Title: SWISS-PROT:Q7Z794 in Mus musculus

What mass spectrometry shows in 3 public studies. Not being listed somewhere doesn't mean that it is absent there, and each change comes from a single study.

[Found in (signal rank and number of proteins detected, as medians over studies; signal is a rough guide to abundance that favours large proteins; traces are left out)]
cerebrospinal fluid	rank 950 of 1900 (1 study)
brain endothelial cells	rank 2200 of 7200 (1 study)
hippocampal neurons	rank 3900 of 8000 (1 study)